NCU00476 (UPF0023 family protein) in Neurospora crassa

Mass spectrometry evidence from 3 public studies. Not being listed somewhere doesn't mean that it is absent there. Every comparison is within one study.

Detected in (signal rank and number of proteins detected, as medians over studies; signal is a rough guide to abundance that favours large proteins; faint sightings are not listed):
* mycelium  #930 of 3600 (1 study)
* conidia  #1000 of 3600 (1 study)
* cultured cells  #1100 of 3200 (2 studies, 970 to 1200)